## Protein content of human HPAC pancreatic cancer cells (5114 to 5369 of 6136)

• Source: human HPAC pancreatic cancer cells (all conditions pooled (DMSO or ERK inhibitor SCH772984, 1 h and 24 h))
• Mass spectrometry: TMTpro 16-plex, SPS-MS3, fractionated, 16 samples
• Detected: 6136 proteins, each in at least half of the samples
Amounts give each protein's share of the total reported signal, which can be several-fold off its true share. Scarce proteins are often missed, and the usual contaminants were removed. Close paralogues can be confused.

| gene | accession | description | share (ppm) |
| --- | --- | --- | --- |
| MT-ND1 | P03886 | NADH-ubiquinone oxidoreductase chain 1 | 6.5 |
| GTF3C6 | Q969F1 | General transcription factor 3C polypeptide 6 | 6.5 |
| MGAT2 | Q10469 | Alpha-1,6-mannosyl-glycoprotein 2-beta-N-acetylglucosaminyltransferase | 6.5 |
| SNX33 | Q8WV41 | Sorting nexin-33 | 6.5 |
| RAPGEF2 | Q9Y4G8 | Rap guanine nucleotide exchange factor 2 | 6.5 |
| NRF1 | Q16656 | Nuclear respiratory factor 1 | 6.5 |
| NME6 | O75414 | Nucleoside diphosphate kinase 6 | 6.5 |
| SLC25A33 | Q9BSK2 | Solute carrier family 25 member 33 | 6.5 |
| DGCR8 | Q8WYQ5 | Microprocessor complex subunit DGCR8 | 6.5 |
| SCRN2 | Q96FV2 | Secernin-2 | 6.5 |
| PARP2 | Q9UGN5 | Poly [ADP-ribose] polymerase 2 | 6.5 |
| CST5 | P28325 | Cystatin-D | 6.5 |
| UMAD1 | C9J7I0 | UBAP1-MVB12-associated (UMA)-domain containing protein 1 | 6.5 |
| RPUSD4 | Q96CM3 | Pseudouridylate synthase RPUSD4, mitochondrial | 6.5 |
| MAD2L2 | Q9UI95 | Mitotic spindle assembly checkpoint protein MAD2B | 6.4 |
| DGAT1 | O75907 | Diacylglycerol O-acyltransferase 1 | 6.4 |
| EPG5 | Q9HCE0 | Ectopic P granules protein 5 homolog | 6.4 |
| SYF2 | O95926 | Pre-mRNA-splicing factor SYF2 | 6.4 |
| KIF1B | O60333 | Kinesin-like protein KIF1B | 6.4 |
| PRCP | P42785 | Lysosomal Pro-X carboxypeptidase | 6.4 |
| AGAP1 | Q9UPQ3 | Arf-GAP with GTPase, ANK repeat and PH domain-containing protein 1 | 6.4 |
| CIC | Q96RK0 | Protein capicua homolog | 6.4 |
| EDEM3 | Q9BZQ6 | ER degradation-enhancing alpha-mannosidase-like protein 3 | 6.4 |
| EPHA7 | Q15375 | Ephrin type-A receptor 7 | 6.4 |
| SCIN | Q9Y6U3 | Scinderin | 6.4 |
| TVP23B/TVP23C | Q9NYZ1 | Golgi apparatus membrane protein TVP23 homolog B | 6.4 |
| NKIRAS2 | Q9NYR9 | NF-kappa-B inhibitor-interacting Ras-like protein 2 | 6.4 |
| NDUFV3 | P56181 | NADH dehydrogenase [ubiquinone] flavoprotein 3, mitochondrial | 6.4 |
| PRKAG2 | Q9UGJ0 | 5'-AMP-activated protein kinase subunit gamma-2 | 6.3 |
| SIN3B | O75182 | Paired amphipathic helix protein Sin3b | 6.3 |
| TANK | Q92844 | TRAF family member-associated NF-kappa-B activator | 6.3 |
| GRAMD2B | Q96HH9 | GRAM domain-containing protein 2B | 6.3 |
| SLC16A5 | O15375 | Monocarboxylate transporter 6 | 6.3 |
| NRCAM | Q92823 | Neuronal cell adhesion molecule | 6.3 |
| SNX18 | Q96RF0 | Sorting nexin-18 | 6.3 |
| HLCS | P50747 | Biotin--protein ligase | 6.3 |
| VGLL4 | Q14135 | Transcription cofactor vestigial-like protein 4 | 6.3 |
| MED31 | Q9Y3C7 | Mediator of RNA polymerase II transcription subunit 31 | 6.3 |
| ARL6IP6 | Q8N6S5 | ADP-ribosylation factor-like protein 6-interacting protein 6 | 6.3 |
| TTC17 | Q96AE7 | Tetratricopeptide repeat protein 17 | 6.3 |
| PIK3CA | P42336 | Phosphatidylinositol 4,5-bisphosphate 3-kinase catalytic subunit alpha isoform | 6.3 |
| PITX1 | P78337 | Pituitary homeobox 1 | 6.3 |
| ATG2A | Q2TAZ0 | Autophagy-related protein 2 homolog A | 6.3 |
| TRMT13 | Q9NUP7 | tRNA:m(4)X modification enzyme TRM13 homolog | 6.3 |
| CASP8AP2 | Q9UKL3 | CASP8-associated protein 2 | 6.2 |
| TAMM41 | Q96BW9 | Phosphatidate cytidylyltransferase, mitochondrial | 6.2 |
| TWSG1 | Q9GZX9 | Twisted gastrulation protein homolog 1 | 6.2 |
| UBE2A | P49459 | Ubiquitin-conjugating enzyme E2 A | 6.2 |
| ARL4C | P56559 | ADP-ribosylation factor-like protein 4C | 6.2 |
| TMEM30B | Q3MIR4 | Cell cycle control protein 50B | 6.2 |
| SGTB | Q96EQ0 | Small glutamine-rich tetratricopeptide repeat-containing protein beta | 6.2 |
| C5orf24 | Q7Z6I8 | UPF0461 protein C5orf24 | 6.2 |
| TC2N | Q8N9U0 | Tandem C2 domains nuclear protein | 6.2 |
| KDM5C | P41229 | Lysine-specific demethylase 5C | 6.2 |
| UBE2W | Q96B02 | Ubiquitin-conjugating enzyme E2 W | 6.1 |
| DGCR2 | P98153 | Integral membrane protein DGCR2/IDD | 6.1 |
| CNOT6L | Q96LI5 | CCR4-NOT transcription complex subunit 6-like | 6.1 |
| TBC1D9 | Q6ZT07 | TBC1 domain family member 9 | 6.1 |
| TAPBPL | Q9BX59 | Tapasin-related protein | 6.1 |
| UBE2B | P63146 | Ubiquitin-conjugating enzyme E2 B | 6.1 |
| PLEKHM2 | Q8IWE5 | Pleckstrin homology domain-containing family M member 2 | 6.1 |
| ZNF800 | Q2TB10 | Zinc finger protein 800 | 6.1 |
| KLF3 | P57682 | Krueppel-like factor 3 | 6.1 |
| MUC20 | Q8N307 | Mucin-20 | 6.1 |
| EPHB2 | P29323 | Ephrin type-B receptor 2 | 6.1 |
| ZNF609 | O15014 | Zinc finger protein 609 | 6.1 |
| ZNF644 | Q9H582 | Zinc finger protein 644 | 6.1 |
| PMF1 | Q6P1K2 | Polyamine-modulated factor 1 | 6.1 |
| SLC25A44 | Q96H78 | Solute carrier family 25 member 44 | 6.1 |
| HAUS2 | Q9NVX0 | HAUS augmin-like complex subunit 2 | 6.1 |
| NGRN | Q9NPE2 | Neugrin | 6.1 |
| POLR1D | P0DPB6 | DNA-directed RNA polymerases I and III subunit RPAC2 | 6 |
| IFI6 | P09912 | Interferon alpha-inducible protein 6 | 6 |
| MT-CO1 | P00395 | Cytochrome c oxidase subunit 1 | 6 |
| FBRSL1 | Q9HCM7 | Fibrosin-1-like protein | 6 |
| GIGYF1 | O75420 | GRB10-interacting GYF protein 1 | 6 |
| CYB561 | P49447 | Transmembrane ascorbate-dependent reductase CYB561 | 6 |
| TCF7L2 | Q9NQB0 | Transcription factor 7-like 2 | 6 |
| GOLGA1 | Q92805 | Golgin subfamily A member 1 | 6 |
| SKA1 | Q96BD8 | SKA complex subunit 1 | 6 |
| TAB2 | Q9NYJ8 | TGF-beta-activated kinase 1 and MAP3K7-binding protein 2 | 6 |
| DAB2IP | Q5VWQ8 | Disabled homolog 2-interacting protein | 6 |
| CMTM6 | Q9NX76 | CKLF-like MARVEL transmembrane domain-containing protein 6 | 6 |
| ACTR5 | Q9H9F9 | Actin-related protein 5 | 6 |
| PITPNC1 | Q9UKF7 | Cytoplasmic phosphatidylinositol transfer protein 1 | 6 |
| CUEDC2 | Q9H467 | CUE domain-containing protein 2 | 6 |
| FARP2 | O94887 | FERM, ARHGEF and pleckstrin domain-containing protein 2 | 6 |
| AKAP10 | O43572 | A-kinase anchor protein 10, mitochondrial | 6 |
| ERF | P50548 | ETS domain-containing transcription factor ERF | 5.9 |
| TMCC3 | Q9ULS5 | Transmembrane and coiled-coil domain protein 3 | 5.9 |
| ATG13 | O75143 | Autophagy-related protein 13 | 5.9 |
| PEDS1 | A5PLL7 | Plasmanylethanolamine desaturase 1 | 5.9 |
| BMI1 | P35226 | Polycomb complex protein BMI-1 | 5.9 |
| BUB1 | O43683 | Mitotic checkpoint serine/threonine-protein kinase BUB1 | 5.9 |
| FRMD8 | Q9BZ67 | FERM domain-containing protein 8 | 5.9 |
| ANXA9 | O76027 | Annexin A9 | 5.9 |
| SLC9A6 | Q92581 | Sodium/hydrogen exchanger 6 | 5.9 |
| NRDE2 | Q9H7Z3 | Nuclear exosome regulator NRDE2 | 5.9 |
| REEP4 | Q9H6H4 | Receptor expression-enhancing protein 4 | 5.9 |
| ZCCHC17 | Q9NP64 | Zinc finger CCHC domain-containing protein 17 | 5.9 |
| ARL14EP | Q8N8R7 | ARL14 effector protein | 5.9 |
| ALKBH8 | Q96BT7 | tRNA (carboxymethyluridine(34)-5-O)-methyltransferase ALKBH8 | 5.9 |
| NTAN1 | Q96AB6 | Protein N-terminal asparagine amidohydrolase | 5.8 |
| SP2 | Q02086 | Transcription factor Sp2 | 5.8 |
| TARBP1 | Q13395 | tRNA (guanosine(18)-2'-O)-methyltransferase TARBP1 | 5.8 |
| CLGN | O14967 | Calmegin | 5.8 |
| MAFG | O15525 | Transcription factor MafG | 5.8 |
| MT-CYB | P00156 | Cytochrome b | 5.8 |
| RBFOX2/RBFOX1/RBFOX3 | O43251 | RNA binding protein fox-1 homolog 2 | 5.8 |
| PDF | Q9HBH1 | Peptide deformylase, mitochondrial | 5.8 |
| AP4S1 | Q9Y587 | AP-4 complex subunit sigma-1 | 5.8 |
| CLK1 | P49759 | Dual specificity protein kinase CLK1 | 5.8 |
| SLC7A11 | Q9UPY5 | Cystine/glutamate transporter | 5.8 |
| RAD17 | O75943 | Cell cycle checkpoint protein RAD17 | 5.8 |
| PLCXD3 | Q63HM9 | PI-PLC X domain-containing protein 3 | 5.7 |
| ALKBH1 | Q13686 | Nucleic acid dioxygenase ALKBH1 | 5.7 |
| BNIP2 | Q12982 | BCL2/adenovirus E1B 19 kDa protein-interacting protein 2 | 5.7 |
| CASP10 | Q92851 | Caspase-10 | 5.7 |
| PHF19 | Q5T6S3 | PHD finger protein 19 | 5.7 |
| FAM76A | Q8TAV0 | Protein FAM76A | 5.7 |
| CHAC2 | Q8WUX2 | Glutathione-specific gamma-glutamylcyclotransferase 2 | 5.7 |
| ADAM15 | Q13444 | Disintegrin and metalloproteinase domain-containing protein 15 | 5.7 |
| PARS2 | Q7L3T8 | Probable proline--tRNA ligase, mitochondrial | 5.7 |
| MTMR9 | Q96QG7 | Myotubularin-related protein 9 | 5.7 |
| FAM133B/FAM133A | Q5BKY9 | Protein FAM133B | 5.7 |
| NHEJ1 | Q9H9Q4 | Non-homologous end-joining factor 1 | 5.6 |
| PINX1 | Q96BK5 | PIN2/TERF1-interacting telomerase inhibitor 1 | 5.6 |
| HAUS3 | Q68CZ6 | HAUS augmin-like complex subunit 3 | 5.6 |
| USP32 | Q8NFA0 | Ubiquitin carboxyl-terminal hydrolase 32 | 5.6 |
| PDXP | Q96GD0 | Chronophin | 5.6 |
| HGFAC | Q04756 | Hepatocyte growth factor activator serine protease | 5.6 |
| TRERF1 | Q96PN7 | Transcriptional-regulating factor 1 | 5.6 |
| MFSD6 | Q6ZSS7 | Major facilitator superfamily domain-containing protein 6 | 5.6 |
| RNF185 | Q96GF1 | E3 ubiquitin-protein ligase RNF185 | 5.6 |
| EVI5L | Q96CN4 | EVI5-like protein | 5.6 |
| NRGN | Q92686 | Neurogranin | 5.6 |
| RGPD5/RGPD8 | Q99666 | RANBP2-like and GRIP domain-containing protein 5/6 | 5.6 |
| MRPL55 | Q7Z7F7 | Large ribosomal subunit protein mL55 | 5.6 |
| TADA3 | O75528 | Transcriptional adapter 3 | 5.6 |
| TMEM68 | Q96MH6 | DGAT1/2-independent enzyme synthesizing storage lipids | 5.6 |
| ZNF629 | Q9UEG4 | Zinc finger protein 629 | 5.6 |
| LETMD1 | Q6P1Q0 | LETM1 domain-containing protein 1 | 5.6 |
| PKIA | P61925 | cAMP-dependent protein kinase inhibitor alpha | 5.6 |
| ARFRP1 | Q13795 | ADP-ribosylation factor-related protein 1 | 5.6 |
| PHLDA3 | Q9Y5J5 | Pleckstrin homology-like domain family A member 3 | 5.6 |
| PCTP | Q9UKL6 | Phosphatidylcholine transfer protein | 5.6 |
| PSTPIP2 | Q9H939 | Proline-serine-threonine phosphatase-interacting protein 2 | 5.6 |
| KRIT1 | O00522 | Krev interaction trapped protein 1 | 5.6 |
| WDR76 | Q9H967 | WD repeat-containing protein 76 | 5.6 |
| SLC30A7 | Q8NEW0 | Zinc transporter 7 | 5.6 |
| FDX2 | Q6P4F2 | Ferredoxin-2, mitochondrial | 5.6 |
| DNAJB4 | Q9UDY4 | DnaJ homolog subfamily B member 4 | 5.5 |
| ATP8A1 | Q9Y2Q0 | Phospholipid-transporting ATPase IA | 5.5 |
| FAM83A | Q86UY5 | Protein FAM83A | 5.5 |
| TMBIM1 | Q969X1 | Protein lifeguard 3 | 5.5 |
| SH3BGR | P55822 | SH3 domain-binding glutamic acid-rich protein | 5.5 |
| NFATC2 | Q13469 | Nuclear factor of activated T-cells, cytoplasmic 2 | 5.5 |
| ORC6 | Q9Y5N6 | Origin recognition complex subunit 6 | 5.5 |
| SNAPIN | O95295 | SNARE-associated protein Snapin | 5.5 |
| EYA3 | Q99504 | Protein phosphatase EYA3 | 5.5 |
| RNF128 | Q8TEB7 | E3 ubiquitin-protein ligase RNF128 | 5.5 |
| SNIP1 | Q8TAD8 | Smad nuclear-interacting protein 1 | 5.5 |
| ZCCHC9 | Q8N567 | Zinc finger CCHC domain-containing protein 9 | 5.5 |
| HAUS5 | O94927 | HAUS augmin-like complex subunit 5 | 5.5 |
| RELB | Q01201 | Transcription factor RelB | 5.5 |
| KDM2B | Q8NHM5 | Lysine-specific demethylase 2B | 5.5 |
| COX17 | Q14061 | Cytochrome c oxidase copper chaperone | 5.5 |
| PTDSS2 | Q9BVG9 | Phosphatidylserine synthase 2 | 5.4 |
| AGO3 | Q9H9G7 | Protein argonaute-3 | 5.4 |
| FUT11 | Q495W5 | GDP-fucose protein O-fucosyltransferase 4 | 5.4 |
| MED22 | Q15528 | Mediator of RNA polymerase II transcription subunit 22 | 5.4 |
| MEF2D | Q14814 | Myocyte-specific enhancer factor 2D | 5.4 |
| RAB8B | Q92930 | Ras-related protein Rab-8B | 5.4 |
| TYW5 | A2RUC4 | tRNA wybutosine-synthesizing protein 5 | 5.4 |
| AMPD3 | Q01432 | AMP deaminase 3 | 5.4 |
| TTL | Q8NG68 | Tubulin--tyrosine ligase | 5.4 |
| RASSF1 | Q9NS23 | Ras association domain-containing protein 1 | 5.4 |
| SUMF1 | Q8NBK3 | Formylglycine-generating enzyme | 5.4 |
| MED4 | Q9NPJ6 | Mediator of RNA polymerase II transcription subunit 4 | 5.4 |
| DERPC | P0CG12 | Decreased expression in renal and prostate cancer protein | 5.4 |
| HABP2 | Q14520 | Factor VII-activating protease | 5.4 |
| CCDC32 | Q9BV29 | Coiled-coil domain-containing protein 32 | 5.4 |
| TTC13 | Q8NBP0 | Tetratricopeptide repeat protein 13 | 5.4 |
| ZNHIT3 | Q15649 | Zinc finger HIT domain-containing protein 3 | 5.4 |
| ISCA1 | Q9BUE6 | Iron-sulfur cluster assembly 1 homolog, mitochondrial | 5.3 |
| SDHAF4 | Q5VUM1 | Succinate dehydrogenase assembly factor 4, mitochondrial | 5.3 |
| BRMS1L | Q5PSV4 | Breast cancer metastasis-suppressor 1-like protein | 5.3 |
| NOL4L | Q96MY1 | Nucleolar protein 4-like | 5.3 |
| MTA3 | Q9BTC8 | Metastasis-associated protein MTA3 | 5.3 |
| CLEC16A | Q2KHT3 | Protein CLEC16A | 5.3 |
| ULBP2/RAET1L/RAET1G | Q9BZM5 | UL16-binding protein 2 | 5.3 |
| RPS6KB2 | Q9UBS0 | Ribosomal protein S6 kinase beta-2 | 5.3 |
| ZNF428 | Q96B54 | Zinc finger protein 428 | 5.3 |
| FBXL17 | Q9UF56 | F-box/LRR-repeat protein 17 | 5.3 |
| RNF181 | Q9P0P0 | E3 ubiquitin-protein ligase RNF181 | 5.3 |
| FIBP | O43427 | Acidic fibroblast growth factor intracellular-binding protein | 5.3 |
| PCDHA3 | Q9Y5H8 | Protocadherin alpha-3 | 5.3 |
| RABL2B/RABL2A | Q9UNT1 | Rab-like protein 2B | 5.3 |
| ARNT | P27540 | Aryl hydrocarbon receptor nuclear translocator | 5.3 |
| SIVA1 | O15304 | Apoptosis regulatory protein Siva | 5.3 |
| BIN3 | Q9NQY0 | Bridging integrator 3 | 5.3 |
| EMC6 | Q9BV81 | ER membrane protein complex subunit 6 | 5.3 |
| SMAD1 | Q15797 | Mothers against decapentaplegic homolog 1 | 5.3 |
| YIPF4 | Q9BSR8 | Protein YIPF4 | 5.2 |
| KCNN4 | O15554 | Intermediate conductance calcium-activated potassium channel protein 4 | 5.2 |
| NOPCHAP1 | Q8N5I9 | NOP protein chaperone 1 | 5.2 |
| CDK2AP1/CDK2AP2 | O14519 | Cyclin-dependent kinase 2-associated protein 1 | 5.2 |
| BCL2L12 | Q9HB09 | Bcl-2-like protein 12 | 5.2 |
| GTPBP3 | Q969Y2 | 5-taurinomethyluridine-[tRNA] synthase subunit GTPB3, mitochondrial | 5.2 |
| ARHGEF11 | O15085 | Rho guanine nucleotide exchange factor 11 | 5.2 |
| WDR91 | A4D1P6 | WD repeat-containing protein 91 | 5.2 |
| CGREF1 | Q99674 | Cell growth regulator with EF hand domain protein 1 | 5.2 |
| KLF4 | O43474 | Krueppel-like factor 4 | 5.2 |
| EFR3A | Q14156 | Protein EFR3 homolog A | 5.2 |
| TSC22D1 | Q15714 | TSC22 domain family protein 1 | 5.2 |
| CISD3 | P0C7P0 | CDGSH iron-sulfur domain-containing protein 3, mitochondrial | 5.2 |
| LENG9 | Q96B70 | Leukocyte receptor cluster member 9 | 5.1 |
| TMEM41A | Q96HV5 | Transmembrane protein 41A | 5.1 |
| SELENOT | P62341 | Thioredoxin reductase-like selenoprotein T | 5.1 |
| RBFA | Q8N0V3 | Putative ribosome-binding factor A, mitochondrial | 5.1 |
| KCTD3 | Q9Y597 | BTB/POZ domain-containing protein KCTD3 | 5.1 |
| DPH2 | Q9BQC3 | 2-(3-amino-3-carboxypropyl)histidine synthase subunit 2 | 5.1 |
| SUPT4H1 | P63272 | Transcription elongation factor SPT4 | 5.1 |
| FITM2 | Q8N6M3 | Acyl-coenzyme A diphosphatase FITM2 | 5.1 |
| SVIP | Q8NHG7 | Small VCP/p97-interacting protein | 5.1 |
| LARP1B | Q659C4 | La-related protein 1B | 5.1 |
| FXN | Q16595 | Frataxin, mitochondrial | 5.1 |
| FRA10AC1 | Q70Z53 | Protein FRA10AC1 | 5.1 |
| OGFOD3 | Q6PK18 | 2-oxoglutarate and iron-dependent oxygenase domain-containing protein 3 | 5.1 |
| ABL1 | P00519 | Tyrosine-protein kinase ABL1 | 5.1 |
| ABHD5 | Q8WTS1 | 1-acylglycerol-3-phosphate O-acyltransferase ABHD5 | 5.1 |
| C19orf47 | Q8N9M1 | Uncharacterized protein C19orf47 | 5.1 |
| MAST2 | Q6P0Q8 | Microtubule-associated serine/threonine-protein kinase 2 | 5.1 |
| TMEM51 | Q9NW97 | Transmembrane protein 51 | 5.1 |
| SKA3 | Q8IX90 | Spindle and kinetochore-associated protein 3 | 5.1 |
| RAVER2 | Q9HCJ3 | Ribonucleoprotein PTB-binding 2 | 5.1 |
| PAM | P19021 | Peptidyl-glycine alpha-amidating monooxygenase | 5.1 |
| NEBL | O76041 | Nebulette | 5.1 |
| CASZ1 | Q86V15 | Zinc finger protein castor homolog 1 | 5 |
| CMC2 | Q9NRP2 | COX assembly mitochondrial protein 2 homolog | 5 |
| GALNT10 | Q86SR1 | Polypeptide N-acetylgalactosaminyltransferase 10 | 5 |
| PPP1R9A | Q9ULJ8 | Neurabin-1 | 5 |
| METTL5 | Q9NRN9 | rRNA N(6)-adenosine-methyltransferase METTL5 | 5 |
| SMARCA2 | P51531 | SWI/SNF-related matrix-associated actin-dependent regulator of chromatin subfamily A member 2 | 5 |
| ANGEL2 | Q5VTE6 | Protein angel homolog 2 | 5 |
| KDM1B | Q8NB78 | Lysine-specific histone demethylase 2 | 5 |
| FOXJ3 | Q9UPW0 | Forkhead box protein J3 | 5 |
| COQ6 | Q9Y2Z9 | Ubiquinone biosynthesis monooxygenase COQ6, mitochondrial | 5 |
| TNFRSF10A | O00220 | Tumor necrosis factor receptor superfamily member 10A | 5 |
| IGFBP4 | P22692 | Insulin-like growth factor-binding protein 4 | 5 |
| CEP135 | Q66GS9 | Centrosomal protein of 135 kDa | 4.9 |
| ALG6 | Q9Y672 | Dolichyl pyrophosphate Man9GlcNAc2 alpha-1,3-glucosyltransferase | 4.9 |
| DSN1 | Q9H410 | Kinetochore-associated protein DSN1 homolog | 4.9 |
| PBX2 | P40425 | Pre-B-cell leukemia transcription factor 2 | 4.9 |
| ADO | Q96SZ5 | 2-aminoethanethiol dioxygenase | 4.9 |
| IL1RAP | Q9NPH3 | Interleukin-1 receptor accessory protein | 4.9 |